== Escherichia coli ydcH – Uncharacterized protein YdcH ==

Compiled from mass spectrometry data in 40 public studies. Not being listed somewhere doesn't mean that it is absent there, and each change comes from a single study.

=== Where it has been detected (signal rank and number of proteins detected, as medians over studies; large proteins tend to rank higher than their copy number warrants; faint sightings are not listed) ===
• cultured cells (Escherichia coli with Escherichia phage hildybeyeler) — no. 540 of 2400 (1 study)
• cultured cells — no. 750 of 1900 (30 studies, middle half 560 to 950)
• biofilm — no. 1100 of 2400 (1 study)
• cultured cells (Escherichia coli with Escherichia virus T7) — no. 1500 of 2700 (1 study)

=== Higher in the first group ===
• Escherichia coli K-12 cells; editing-deficient IleRS vs wild-type IleRS, both with clpB deletion and norvaline added: 1.9-fold (n=4)
• Escherichia coli K-12 cells; valine added vs no addition, editing-deficient IleRS: 1.6-fold (n=4)
• Escherichia coli K-12 cells; norvaline added vs no addition, editing-deficient IleRS: 2-fold (n=4)
• Escherichia coli clinical strain MS14384 cells; human serum vs RPMI medium, 2 h: 2.1-fold (n=6)
• Escherichia coli clinical strain MS14387 cells; human serum vs RPMI medium, 2 h: 2.1-fold (n=6)
• Escherichia coli K-12 cultures grown in LB; carbon starvation (4 h in M9 salts without carbon) vs exponential growth in LB: 12-fold (n=2)
• Escherichia coli K-12 DH5α cells grown in M9LB medium; early stationary phase vs exponential phase: 2.6-fold (n=3)
• Escherichia coli K-12 MG1655 cultures; 5x rnpA49 amplification vs rnpA49 parent, both at 40 C: 1.9-fold (n=2)
• Escherichia coli BW25113 cells grown anaerobically in LB with nitrate; 2,2'-dipyridyl (iron chelation) vs no chelator, in tusA deletion: 1.8-fold (n=3)
• Escherichia coli BW25113 cells grown in Mueller Hinton broth, exponential phase; tolC ybjP double deletion vs wild type, exponential phase: 4.4-fold (n=3)
• engineered E. coli strain MX203 cultures; 0.05 mM IPTG vs no IPTG, phaB plasmid: 5-fold (n=3)

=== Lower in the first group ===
• biofilms of Escherichia coli strain Ec223; TMN vs water control: 2.7-fold (n=4)
• biofilms of Escherichia coli strain Ec775; TMN vs water control: 2.1-fold (n=4)
• Escherichia coli K-12 MG1655 cells grown in MOPS glucose minimal medium; fur deletion vs wild type, aerobic growth: 3.1-fold (n=3)
• Escherichia coli K-12 MG1655 cells grown in MOPS glucose minimal medium; aerobic vs anaerobic growth, wild type: 3.8-fold (n=3)
• Escherichia coli K-12 cells growing in LB; 90 min outgrowth vs stationary phase (0 min): 4.1-fold (n=2)
• Escherichia coli K-12 cultures; reduced CM-AMP1 (sub-lethal) vs untreated: 2.9-fold (n=5)
• Escherichia coli ATCC 25922 grown to early stationary phase in Mueller-Hinton broth; nitroxoline-resistant mutant M7 vs wild type: 2-fold (n=4)
• Escherichia coli ATCC 25922 grown to early stationary phase in Mueller-Hinton broth; nitroxoline-resistant mutant M10 vs wild type: 8.7-fold (n=4)
• Escherichia coli K-12 MG1655 cultures; lon E240K suppressor vs rnpA49 parent, both at 30 C: 1.9-fold (n=2)
• Escherichia coli K-12 MG1655 cultures; 5x rnpA49 amplification vs rnpA49 parent, both at 30 C: 1.5-fold (n=2)
• formatotrophic engineered Escherichia coli strains carrying a mevalonate pathway plasmid, grown on formate and glucose; K4M-derived strains (cnFDH) vs K4e parent (psFDH), during mevalonate production: 8.2-fold (n=4)
• Escherichia coli ATCC 25922 cells grown in LB to early stationary phase; corramycin (0.125x MIC) vs DMSO: 13-fold (n=4)
• engineered formatotrophic Escherichia coli K4 strains carrying the mevalonate pathway plasmid; K4M* strain vs K4e parental strain, during mevalonate production: 7.9-fold (n=4)
• engineered formatotrophic Escherichia coli K4 strains carrying the mevalonate pathway plasmid; evolved K4Me2 vs K4e parental strain, during mevalonate production: quantified only in K4e parent (n=4)

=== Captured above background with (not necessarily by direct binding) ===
• pull-downs from Escherichia coli MG1655 lysate with immobilized DXPS-ABP 1 adducts; DXPS-ABP 1 adduct pull-down vs biotin control: 3.7-fold (n=3, technical repeats)